## Use1 (Vesicle transport protein USE1) in Drosophila melanogaster [Q9VSU7]

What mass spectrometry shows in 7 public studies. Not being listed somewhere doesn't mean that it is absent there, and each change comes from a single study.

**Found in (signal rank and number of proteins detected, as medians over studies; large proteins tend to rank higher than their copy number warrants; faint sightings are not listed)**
male accessory gland | no. 730 of 1500 (1 study)
larva | no. 2400 of 5100 (2 studies, 1500 to 3400)
testis | no. 2800 of 5700 (1 study)
S2R+ cells | no. 2600 of 4200 (1 study)
prepupa | no. 4100 of 6900 (1 study)

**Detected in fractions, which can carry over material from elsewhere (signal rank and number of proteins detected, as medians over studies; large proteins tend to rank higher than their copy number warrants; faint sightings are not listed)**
S2 cells, lipid droplets | no. 940 of 4100 (1 study)

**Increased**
dissected guts of adult female Drosophila melanogaster; P. entomophila infection (16 h) vs uninfected: 1.6× (n=5)